cyp2k16 – Cytochrome P450 2K16, Danio rerio [A0A0R4IQ63]

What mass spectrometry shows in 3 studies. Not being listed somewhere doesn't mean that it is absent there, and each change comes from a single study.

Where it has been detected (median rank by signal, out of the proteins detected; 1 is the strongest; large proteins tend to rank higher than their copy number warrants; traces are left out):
* gastrointestinal tract: rank 750 of 1700 (1 study)
* liver: rank 3100 of 5200 (1 study)
* larval trunk: rank 4400 of 6800 (1 study)